== Mapk9, Mitogen-activated protein kinase 9, Rattus norvegicus [P49186] ==

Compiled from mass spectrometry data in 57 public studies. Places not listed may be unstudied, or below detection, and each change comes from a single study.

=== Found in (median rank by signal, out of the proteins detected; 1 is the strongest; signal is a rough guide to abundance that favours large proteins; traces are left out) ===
* submandibular gland	no. 640 of 4700 (1 study)
* PC12 cells	no. 850 of 3600 (3 studies, 280 to 2400)
* prostate	no. 980 of 3900 (1 study)
* cultured neuronal cells	no. 1400 of 6300 (1 study)
* spinal cord	no. 1600 of 5500 (4 studies, 250 to 1900)
* neurointermediate lobe of pituitary	no. 2200 of 7400 (2 studies, 1600 to 2800)
* INS-1E cells	no. 2700 of 10000 (1 study)
* left ventricle	no. 2000 of 5400 (1 study)
* right ventricle	no. 2000 of 5300 (1 study)
* right atrium	no. 2100 of 5700 (1 study)
* left atrium	no. 2100 of 5600 (1 study)
* lateral septum	no. 1700 of 3800 (1 study)
* hippocampus	no. 2000 of 5000 (4 studies, 1600 to 2600)
* liver	no. 1800 of 3500 (9 studies, middle half 1500 to 2100)
* heart	no. 2100 of 4500 (6 studies, 1500 to 2800)
* kidney	no. 2700 of 7300 (3 studies, 1800 to 4200)
* spermatids	no. 2100 of 4200 (1 study)
* brain	no. 1700 of 2800 (3 studies, 1500 to 3600)
* INS-1 832/13 cells	no. 1800 of 3200 (1 study)
* cardiomyocytes	no. 2400 of 5500 (1 study)
* cerebellum molecular layer	no. 2400 of 5100 (1 study)
* lung	no. 3000 of 7600 (2 studies, 2500 to 3600)
* Sertoli cells	no. 2300 of 4400 (1 study)
* heart left ventricle	no. 2200 of 3400 (3 studies, 1800 to 2700)
* testis	no. 2400 of 4200 (2 studies, 1900 to 3000)
* R28 cells	no. 2500 of 4200 (1 study)
* trigeminal ganglion	no. 2800 of 4800 (1 study)
* spermatocytes	no. 2700 of 4300 (1 study)
* cerebellar white matter	no. 2800 of 4900 (1 study)
* frontal cortex	no. 3100 of 5800 (2 studies, 1600 to 4600)
* nucleus accumbens	no. 3200 of 5900 (2 studies, 3000 to 3500)
* cortical neurons	no. 3100 of 4700 (1 study)
* INS-1 cells	no. 3200 of 4600 (1 study)
* medial amygdala	no. 3100 of 4500 (1 study)
* NR8383 cells	no. 4000 of 6000 (1 study)
* primitive heart tube	no. 5000 of 7100 (1 study)

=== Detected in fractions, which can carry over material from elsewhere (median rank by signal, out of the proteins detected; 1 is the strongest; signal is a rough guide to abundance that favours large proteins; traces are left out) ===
* INS-1E cells, cytoplasm	no. 1400 of 6800 (1 study)

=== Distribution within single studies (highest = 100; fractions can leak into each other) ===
* fractions of INS-1E cells: cytoplasm 100, whole 35, membranes 4, nucleus 4

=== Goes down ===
* bile acid diet (1% w/w, 10 days) vs control diet [colonic epithelial cells isolated from male Wistar Munich rats]: 1.3× (n=5)

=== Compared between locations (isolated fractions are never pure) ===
* synaptic vesicle fraction vs synaptosome fraction [Rattus norvegicus brain]: 3.1× higher (n=3)
* cytoplasm vs total lysate [Rattus norvegicus INS-1E cells]: 2.1× higher (n=3)
* membrane fraction vs total lysate [Rattus norvegicus INS-1E cells]: 11× lower (n=3)
* nucleus vs total lysate [Rattus norvegicus INS-1E cells]: 9.2× lower (n=3)
* testis vs liver, both fresh frozen [Rattus norvegicus]: 1.7× lower (n=4)

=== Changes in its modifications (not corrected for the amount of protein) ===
* T183 and/or Y185 phosphorylation (P49186): hyperosmotic stress vs untreated [differentiated rat L6 myotubes]: 7.1× higher (n=3)